NCU09076 (ATP-dependent RNA helicase SUB2) in Neurospora crassa

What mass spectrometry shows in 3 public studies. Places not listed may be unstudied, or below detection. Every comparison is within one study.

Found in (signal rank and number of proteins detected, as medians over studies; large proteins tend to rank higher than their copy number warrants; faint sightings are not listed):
conidia; #120 of 3600 (1 study)
mycelium; #190 of 3600 (1 study)
cultured cells; #300 of 3200 (2 studies, 210 to 400)